== TG 22:4_38:3 ==

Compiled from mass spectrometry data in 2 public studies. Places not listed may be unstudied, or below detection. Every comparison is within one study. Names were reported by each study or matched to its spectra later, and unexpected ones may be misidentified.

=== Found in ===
* liver (Mus musculus) | 1 study
* liver tumor (Mus musculus) | 1 study

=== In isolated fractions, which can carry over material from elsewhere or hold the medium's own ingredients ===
* SH-SY5Y cells, endolysosomes (Homo sapiens) | 1 study

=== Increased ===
* high fat diet vs control diet, both PBS injected [liver of adult male C57BL/6N mice]: 13× (n=4)